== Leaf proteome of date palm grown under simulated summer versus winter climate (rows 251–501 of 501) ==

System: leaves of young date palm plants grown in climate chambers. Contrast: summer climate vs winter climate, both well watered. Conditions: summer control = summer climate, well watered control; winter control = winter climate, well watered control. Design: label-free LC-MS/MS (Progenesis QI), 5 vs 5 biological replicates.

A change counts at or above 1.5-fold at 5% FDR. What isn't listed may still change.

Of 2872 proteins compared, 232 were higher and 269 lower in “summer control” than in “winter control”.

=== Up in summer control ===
gene or accession	name	factor	replicates agreeing
XP_008778822.1	glutathione S-transferase U17-like	1.9×	5/5
XP_008789958.1	spermatogenesis-associated protein 20	1.9×	5/5
XP_008813284.2	LOW QUALITY PROTEIN: coatomer subunit delta-2-like	1.9×	5/5
XP_008776656.1	heat shock cognate 70 kDa protein 2-like	1.9×	5/5
XP_008809438.1	probable aquaporin PIP2-6	1.9×	5/5
XP_008798588.2	acid phosphatase 1-like	1.9×	5/5
XP_008801828.1	2-methylene-furan-3-one reductase	1.9×	5/5
XP_008808492.1	histone deacetylase 14	1.9×	5/5
XP_008796131.1	quinone oxidoreductase 1	1.9×	5/5
XP_008783825.1	dihydroflavonol-4-reductase-like	1.9×	5/5
XP_008800531.1	ruBisCO large subunit-binding protein subunit alpha	1.9×	5/5
XP_008800395.1	chlorophyll a-b binding protein 13, chloroplastic	1.9×	5/5
XP_017696171.1	probable aldo-keto reductase 2	1.8×	5/5
XP_008806133.1	uncharacterized protein LOC103718903	1.8×	5/5
XP_008807997.1	chaperonin CPN60-like 2, mitochondrial isoform X2	1.8×	5/5
XP_008797055.1	UPF0603 protein Os05g0401100, chloroplastic	1.8×	5/5
XP_008794188.1	ascorbate-specific transmembrane electron transporter 2-like	1.8×	5/5
XP_008786827.1	dihydropyrimidinase-like	1.8×	5/5
XP_008788509.1	10 kDa chaperonin-like	1.8×	5/5
XP_008801328.1	bifunctional L-3-cyanoalanine synthase/cysteine synthase 2, mitochondrial	1.8×	5/5
XP_008788636.1	triosephosphate isomerase, chloroplastic	1.8×	5/5
XP_008800766.1	protein FLX-like 3	1.8×	5/5
XP_008800526.1	uncharacterized protein LOC103714869	1.8×	5/5
XP_008802648.1	endo-1,3	1.8×	5/5
XP_017700814.1	putative receptor-like protein kinase At4g00960 isoform X2	1.8×	5/5
XP_008785605.1	uncharacterized protein At5g02240	1.8×	5/5
XP_008806406.1	probable nucleoredoxin 2	1.8×	5/5
XP_008778825.2	uncharacterized protein At2g34460, chloroplastic	1.8×	5/5
XP_008790977.1	stem-specific protein TSJT1	1.8×	5/5
XP_008813151.1	ruBisCO large subunit-binding protein subunit beta, chloroplastic-like isoform X1	1.8×	5/5
XP_008775915.1	carbamoyl-phosphate synthase large chain, chloroplastic-like	1.8×	5/5
XP_008799490.1	methylthioribose kinase isoform X1	1.8×	5/5
XP_008801228.1	6,7-dimethyl-8-ribityllumazine synthase, chloroplastic	1.7×	5/5
XP_008800761.1	protein CURVATURE THYLAKOID 1A, chloroplastic-like	1.7×	5/5
XP_008794544.1	remorin-like	1.7×	5/5
XP_008810395.1	uncharacterized protein LOC103721822	1.7×	5/5
XP_008776280.1	macrophage migration inhibitory factor homolog	1.7×	5/5
XP_008792044.1	2-alkenal reductase (NADP(+)-dependent)-like isoform X1	1.7×	5/5
XP_008778047.2	probable alpha-glucosidase Os06g0675700	1.7×	5/5
XP_008803974.1	uncharacterized oxidoreductase SP_1686 isoform X1	1.7×	5/5
XP_008799406.1	uncharacterized protein LOC103714053	1.7×	5/5
XP_008808485.1	2-oxoisovalerate dehydrogenase subunit alpha 2, mitochondrial isoform X1	1.7×	5/5
XP_008808213.1	thylakoid lumenal 19 kDa protein, chloroplastic	1.7×	5/5
XP_008781996.1	aldehyde dehydrogenase family 2 member B7, mitochondrial	1.7×	5/5
XP_008808316.1	alpha-galactosidase 3	1.7×	5/5
XP_008802886.1	adenylate kinase, chloroplastic-like isoform X1	1.7×	5/5
XP_008779276.1	omega-hydroxypalmitate O-feruloyl transferase-like, partial	1.7×	5/5
XP_008784707.1	10 kDa chaperonin-like	1.7×	5/5
XP_008808636.1	endoplasmin homolog	1.7×	5/5
XP_008796227.1	xylose isomerase isoform X1	1.7×	5/5
XP_008796549.1	photosystem I reaction center subunit V, chloroplastic-like	1.7×	5/5
XP_008799612.1	pentatricopeptide repeat-containing protein At3g49240-like	1.7×	5/5
XP_008805888.1	tuliposide A-converting enzyme 2, chloroplastic-like	1.7×	5/5
XP_008805305.1	chlorophyll a-b binding protein 7, chloroplastic-like	1.6×	5/5
XP_008775375.1	AB hydrolase superfamily protein YfhM-like	1.6×	5/5
XP_017699400.1	ornithine carbamoyltransferase, chloroplastic-like	1.6×	5/5
XP_008801789.1	uncharacterized protein LOC103715809	1.6×	5/5
XP_008792581.1	phenylalanine--tRNA ligase, chloroplastic/mitochondrial	1.6×	5/5
XP_008779372.1	uncharacterized protein LOC103699096	1.6×	5/5
XP_008810705.1	heat shock 70 kDa protein, mitochondrial-like	1.6×	5/5
XP_008811712.1	uncharacterized protein LOC103722799	1.6×	5/5
XP_008806094.1	N-carbamoylputrescine amidase	1.6×	4/5
XP_008775859.1	glutathione S-transferase U17-like	1.6×	5/5
XP_008788614.1	endoplasmin homolog	1.6×	5/5
XP_008813507.1	photosystem I reaction center subunit XI, chloroplastic	1.6×	5/5
YP_003540937.1	ATP synthase CF1 epsilon chain (chloroplast)	1.6×	5/5
XP_008776183.1	glutathione S-transferase zeta class-like isoform X1	1.6×	5/5
XP_008805107.1	probable mitochondrial-processing peptidase subunit beta, mitochondrial	1.6×	5/5
XP_008802300.1	protein CURVATURE THYLAKOID 1D, chloroplastic-like	1.6×	5/5
XP_008776246.1	probable bifunctional methylthioribulose-1-phosphate dehydratase/enolase-phosphatase E1	1.6×	5/5
XP_008791693.1	hsp70-Hsp90 organizing protein-like	1.6×	5/5
XP_008784213.1	fructose-bisphosphate aldolase, chloroplastic-like	1.6×	5/5
XP_008785919.1	ketol-acid reductoisomerase, chloroplastic-like	1.6×	5/5
XP_008794642.1	selenium-binding protein 1	1.6×	5/5
XP_008787375.1	photosystem I reaction center subunit III, chloroplastic, partial	1.6×	5/5
XP_008799183.1	ferredoxin-like	1.6×	5/5
XP_008794618.1	small ubiquitin-related modifier 1-like	1.6×	5/5
XP_008777022.1	photosystem I reaction center subunit IV, chloroplastic-like	1.6×	5/5
XP_008808926.1	aminopeptidase M1-like	1.6×	5/5
XP_008800496.1	uncharacterized protein At5g39570	1.6×	5/5
XP_008805928.1	fructose-1,6-bisphosphatase, chloroplastic	1.6×	5/5
XP_008792380.1	L-ascorbate peroxidase, cytosolic-like	1.6×	5/5
XP_008785407.1	uncharacterized protein LOC103704050	1.6×	5/5
XP_008775468.1	cinnamoyl-CoA reductase 1-like	1.6×	5/5
XP_008786557.1	LOW QUALITY PROTEIN: uncharacterized protein LOC103704859	1.6×	5/5
XP_008797647.1	omega-amidase, chloroplastic	1.6×	5/5
XP_008801573.1	phosphatase IMPL1, chloroplastic isoform X1	1.6×	5/5
XP_008801892.1	uncharacterized GTP-binding protein YjiA-like	1.6×	5/5
XP_008811022.1	peptidyl-prolyl cis-trans isomerase FKBP12	1.6×	5/5
XP_008791533.1	protein disulfide isomerase-like 1-4	1.6×	5/5
XP_008783815.1	chlorophyll a-b binding protein 4, chloroplastic-like	1.6×	5/5
XP_008794537.1	protein SLOW GREEN 1, chloroplastic-like	1.5×	5/5
XP_008812650.1	protein THYLAKOID FORMATION1, chloroplastic-like	1.5×	5/5
XP_008804309.1	calcium-dependent protein kinase-like	1.5×	5/5
XP_008800846.1	bifunctional protein FolD 2	1.5×	5/5
YP_003540984.1	photosystem I iron-sulfur center subunit VII (chloroplast)	1.5×	5/5
XP_008792217.1	LOW QUALITY PROTEIN: stromal 70 kDa heat shock-related protein, chloroplastic-like	1.5×	5/5
XP_008805603.1	protein disulfide isomerase-like 2-3	1.5×	5/5
XP_008798743.1	cell division protein FtsZ homolog 1, chloroplastic-like isoform X1	1.5×	5/5
XP_008799950.1	nucleoside diphosphate kinase 2, chloroplastic-like	1.5×	4/5
XP_008807305.1	chlorophyll a-b binding protein 6, chloroplastic	1.5×	5/5
XP_008801145.1	protein CURVATURE THYLAKOID 1A, chloroplastic-like	1.5×	5/5
XP_008813795.1	methyl-CpG-binding domain-containing protein 11-like isoform X2	1.5×	5/5
XP_008806742.1	protein EXPORTIN 1A	1.5×	5/5
XP_008811816.1	uncharacterized oxidoreductase At1g06690, chloroplastic	1.5×	5/5
XP_008804034.1	probable aquaporin PIP1-2	1.5×	5/5
YP_003540939.1	ribulose-1,5-bisphosphate carboxylase/oxygenase large subunit (chloroplast)	1.5×	5/5

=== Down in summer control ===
gene or accession	protein	factor	replicates agreeing
XP_008788729.1	tricetin 3',4',5'-O-trimethyltransferase	2.8×	5/5
XP_008801921.1	bifunctional aspartokinase/homoserine dehydrogenase 1, chloroplastic-like isoform X1	2.8×	5/5
XP_008804419.1	serine protease SPPA, chloroplastic	2.7×	5/5
XP_008788242.1	ribonuclease 2	2.7×	5/5
XP_008775633.1	UDP-glucose 6-dehydrogenase 5	2.7×	5/5
XP_008807453.1	ABC transporter B family member 26, chloroplastic isoform X1	2.7×	5/5
XP_008799965.1	stromal 70 kDa heat shock-related protein, chloroplastic	2.7×	5/5
XP_008800141.1	jasmonic acid-amido synthetase JAR1-like	2.7×	5/5
XP_017699918.1	proteasome activator subunit 4-like isoform X1	2.7×	5/5
XP_017696154.1	LOW QUALITY PROTEIN: fasciclin-like arabinogalactan protein 7	2.6×	5/5
XP_008808014.1	uncharacterized protein LOC103720192 isoform X1	2.6×	5/5
XP_008809095.1	10-deacetylbaccatin III 10-O-acetyltransferase-like	2.6×	5/5
XP_008797399.1	uncharacterized protein LOC103712609 isoform X1	2.6×	5/5
XP_008800522.1	superoxide dismutase	2.6×	5/5
XP_008794124.1	protein phosphatase 1 regulatory subunit pprA-like	2.6×	5/5
XP_008782057.1	enolase 1, chloroplastic	2.6×	5/5
XP_008775532.1	cysteine proteinase 1-like	2.6×	5/5
XP_008785687.1	glycine-rich RNA-binding protein GRP2A-like	2.6×	5/5
XP_008796041.1	angio-associated migratory cell protein	2.6×	5/5
XP_008796097.1	polyadenylate-binding protein RBP45	2.6×	5/5
XP_008797491.1	probable solanesyl-diphosphate synthase 3, chloroplastic isoform X1	2.6×	5/5
XP_008797589.1	uncharacterized protein LOC103712748	2.5×	4/5
XP_008778425.1	anthocyanidin reductase	2.5×	5/5
XP_008787640.1	translation initiation factor IF-2, chloroplastic-like	2.5×	5/5
XP_008775211.1	alpha-glucosidase 2 isoform X2	2.5×	5/5
XP_008792725.1	probable mitochondrial-processing peptidase subunit beta, mitochondrial	2.5×	5/5
XP_008808156.1	protein RETICULATA-RELATED 1, chloroplastic-like	2.5×	5/5
XP_008803739.1	acetyl-CoA carboxylase 1-like	2.5×	5/5
XP_008801183.1	U2 small nuclear ribonucleoprotein A'-like	2.5×	5/5
XP_008805109.1	biotin carboxyl carrier protein of acetyl-CoA carboxylase, chloroplastic-like isoform X1	2.5×	5/5
XP_008809034.1	monocopper oxidase-like protein SKU5	2.5×	5/5
XP_008782119.1	inositol-3-phosphate synthase-like	2.4×	5/5
XP_008802392.1	heterogeneous nuclear ribonucleoprotein 1	2.4×	5/5
XP_008791576.1	adenosine kinase 2-like	2.4×	5/5
XP_008796964.1	cytochrome P450 714C2-like	2.4×	5/5
XP_008789909.1	thiamine pyrophosphokinase 1 isoform X2	2.4×	5/5
XP_008786175.1	peptide methionine sulfoxide reductase A4, chloroplastic-like	2.4×	5/5
XP_008802271.1	GDP-mannose 3,5-epimerase 2-like	2.3×	5/5
XP_008805147.1	60S ribosomal protein L13a-2-like	2.3×	5/5
XP_008805562.1	CAAX prenyl protease 1 homolog	2.3×	5/5
XP_008777919.1	IAA-amino acid hydrolase ILR1-like 1	2.3×	5/5
XP_008790132.1	serine carboxypeptidase II-2 isoform X1	2.2×	5/5
XP_008802826.1	ER membrane protein complex subunit 1	2.2×	5/5
XP_008807351.1	NADH--cytochrome b5 reductase 1-like	2.2×	5/5
XP_008784530.1	heat shock cognate 70 kDa protein 2	2.2×	5/5
XP_008809016.1	protein SLOW GREEN 1, chloroplastic	2.2×	5/5
XP_008800257.1	THUMP domain-containing protein 1 homolog	2.2×	5/5
XP_008796383.1	putative G3BP-like protein	2.2×	5/5
XP_008782037.1	thioredoxin reductase NTRC	2.2×	5/5
XP_008781795.1	60S ribosomal protein L7-2-like	2.2×	5/5
XP_008808747.1	indole-3-glycerol phosphate synthase, chloroplastic-like	2.2×	5/5
XP_008788338.1	beta-glucosidase 4, partial	2.2×	5/5
XP_008776857.1	adenosylhomocysteinase-like	2.1×	5/5
XP_008803669.1	adenylate kinase, chloroplastic-like isoform X1	2.1×	5/5
XP_008800962.1	basic leucine zipper and W2 domain-containing protein 2	2.1×	5/5
XP_008778133.1	transaldolase-like	2.1×	5/5
XP_008812256.1	catalase isozyme B	2.1×	5/5
XP_008806258.1	multicopper oxidase LPR1	2.1×	5/5
XP_008775812.1	peroxisomal fatty acid beta-oxidation multifunctional protein-like	2.1×	5/5
XP_008811768.1	eukaryotic peptide chain release factor subunit 1-3-like	2.1×	5/5
XP_008786407.1	ras-related protein RABA2a-like	2×	5/5
XP_017699737.1	RWD domain-containing protein 1-like	2×	5/5
XP_008786202.1	polyadenylate-binding protein 2-like isoform X1	2×	5/5
XP_008777084.1	oxysterol-binding protein-related protein 3A-like	2×	5/5
XP_008796684.1	uncharacterized protein LOC103712072	2×	5/5
XP_008807450.1	nuclear pore complex protein GP210 isoform X1	2×	5/5
XP_008798874.1	IAA-amino acid hydrolase ILR1-like 3	2×	5/5
YP_003540932.1	ycf3 protein (chloroplast)	1.9×	5/5
XP_017698269.1	1,4-alpha-glucan-branching enzyme 1, chloroplastic/amyloplastic	1.9×	5/5
XP_008810860.1	ABC transporter I family member 6, chloroplastic-like	1.9×	5/5
XP_008812182.1	GDSL esterase/lipase At1g28570-like, partial	1.9×	5/5
XP_008803716.1	uncharacterized protein LOC103717197 isoform X1	1.9×	5/5
XP_008794597.1	probable sucrose-phosphate synthase 2	1.9×	5/5
XP_017701550.1	dihydrolipoyl dehydrogenase 2, chloroplastic-like	1.9×	5/5
XP_008796181.1	4-alpha-glucanotransferase DPE2 isoform X1	1.9×	5/5
XP_008809140.1	methionine aminopeptidase 1B, chloroplastic-like	1.9×	5/5
XP_008786188.1	coatomer subunit beta'-1-like isoform X1	1.9×	5/5
XP_008805183.1	1,2-dihydroxy-3-keto-5-methylthiopentene dioxygenase 1	1.9×	4/5
XP_008809105.1	psbP domain-containing protein 5, chloroplastic isoform X1	1.9×	5/5
XP_017700206.1	imidazole glycerol phosphate synthase hisHF, chloroplastic	1.9×	5/5
XP_008775991.1	60S ribosomal protein L18-2	1.9×	5/5
XP_008782651.1	nardilysin-like isoform X1	1.9×	5/5
XP_008794650.1	glycine-rich RNA-binding protein 4, mitochondrial-like	1.9×	5/5
XP_008785151.1	putative G3BP-like protein	1.9×	5/5
XP_008783581.1	phosphoglucomutase, chloroplastic	1.8×	5/5
XP_017701764.1	E3 ubiquitin-protein ligase UPL1-like	1.8×	5/5
XP_008808090.1	UPF0061 protein azo1574-like	1.8×	5/5
XP_008808078.1	nucleosome assembly protein 1	1.8×	5/5
XP_008793195.1	xaa-Pro dipeptidase	1.8×	5/5
YP_003540977.1	30S ribosomal protein S7 (chloroplast)	1.8×	5/5
XP_008792113.1	serine-threonine kinase receptor-associated protein-like	1.8×	5/5
XP_008791792.1	probable diaminopimelate decarboxylase, chloroplastic	1.8×	5/5
XP_008792336.1	enoyl-CoA delta isomerase 2, peroxisomal-like	1.8×	5/5
XP_008800660.1	60S ribosomal protein L6-like	1.8×	5/5
XP_008786404.1	putative 12-oxophytodienoate reductase 11	1.8×	5/5
XP_008784892.1	ornithine aminotransferase, mitochondrial-like	1.8×	5/5
XP_008791537.1	60S ribosomal protein L12-3	1.8×	5/5
XP_008792073.1	elongation factor 1-alpha	1.7×	5/5
XP_008789134.1	ERBB-3 BINDING PROTEIN 1-like	1.7×	5/5
XP_017701852.1	LOW QUALITY PROTEIN: elongation factor 2-like	1.7×	5/5
XP_008804310.1	probable membrane metalloprotease ARASP2, chloroplastic	1.7×	5/5
XP_008812593.1	iron-sulfur cluster assembly scaffold protein IscU-like	1.7×	5/5
XP_008779985.1	CBS domain-containing protein CBSX1, chloroplastic-like	1.7×	5/5
XP_008787611.1	rho GTPase-activating protein 5-like isoform X1	1.7×	5/5
XP_017697717.1	isoleucine--tRNA ligase, chloroplastic/mitochondrial isoform X1	1.7×	5/5
XP_008777604.1	valine--tRNA ligase, chloroplastic/mitochondrial 2, partial	1.7×	5/5
XP_008803984.1	transketolase, chloroplastic-like	1.7×	5/5
XP_008805747.1	5'-nucleotidase SurE	1.7×	5/5
XP_008804352.1	insulin-degrading enzyme-like 1, peroxisomal	1.7×	5/5
XP_008786579.1	eukaryotic peptide chain release factor GTP-binding subunit ERF3A-like	1.7×	5/5
XP_008790382.1	glycine-rich RNA-binding protein GRP1A-like	1.7×	5/5
XP_008783452.1	ATPase 10, plasma membrane-type-like	1.7×	5/5
XP_008788039.1	2,3-bisphosphoglycerate-independent phosphoglycerate mutase-like	1.6×	5/5
XP_008788846.1	polyadenylate-binding protein 2-like	1.6×	5/5
XP_008775315.1	aldehyde dehydrogenase family 2 member C4-like	1.6×	5/5
XP_008782474.1	universal stress protein A-like protein	1.6×	5/5
XP_008786222.1	NAD-dependent malic enzyme 62 kDa isoform, mitochondrial	1.6×	5/5
XP_008802629.1	coatomer subunit epsilon-1-like	1.6×	5/5
XP_008791818.1	60S ribosomal protein L5-like	1.6×	5/5
XP_008787424.1	puromycin-sensitive aminopeptidase isoform X1	1.6×	5/5
XP_008812984.1	dihydropyrimidine dehydrogenase (NADP(+)), chloroplastic-like	1.6×	5/5
XP_008791082.1	probable inactive shikimate kinase like 1, chloroplastic	1.6×	5/5
XP_008809948.1	basic transcription factor 3-like	1.6×	5/5
XP_017698182.1	acetylornithine aminotransferase, mitochondrial	1.6×	5/5
XP_008798792.1	ubiquitin carboxyl-terminal hydrolase 3-like isoform X1	1.6×	5/5
XP_008808499.1	3'(2'),5'-bisphosphate nucleotidase-like	1.6×	5/5
XP_008791521.1	acetylglutamate kinase, chloroplastic-like	1.6×	5/5
XP_008802769.1	protease 2	1.6×	5/5
XP_008804930.1	ubiquitin-activating enzyme E1 1-like	1.6×	5/5
XP_008780639.1	NAP1-related protein 2-like	1.6×	5/5
XP_008793945.1	probable manganese-transporting ATPase PDR2	1.6×	5/5
XP_008797519.1	aspartic proteinase oryzasin-1-like	1.6×	5/5
XP_008788618.1	cold shock protein 2-like	1.5×	5/5
XP_008805161.1	eukaryotic translation initiation factor 3 subunit M-like	1.5×	5/5
XP_008802342.2	26S proteasome non-ATPase regulatory subunit 8 homolog A	1.5×	5/5
XP_008801273.1	ATP sulfurylase 2	1.5×	5/5
XP_008780681.1	40S ribosomal protein S9-2	1.5×	5/5
XP_008786550.2	serine carboxypeptidase-like 42	1.5×	5/5
XP_008794571.1	dynamin-related protein 3A-like	1.5×	5/5
XP_008803665.1	prohibitin-1, mitochondrial-like	1.5×	5/5
XP_008783929.1	uncharacterized protein LOC103703017	1.5×	5/5
XP_008803686.1	adenosylhomocysteinase	1.5×	5/5
XP_008811978.1	LOW QUALITY PROTEIN: guanine nucleotide-binding protein subunit beta-like protein A	1.5×	5/5
XP_008801725.1	mitochondrial import receptor subunit TOM20-like	1.5×	5/5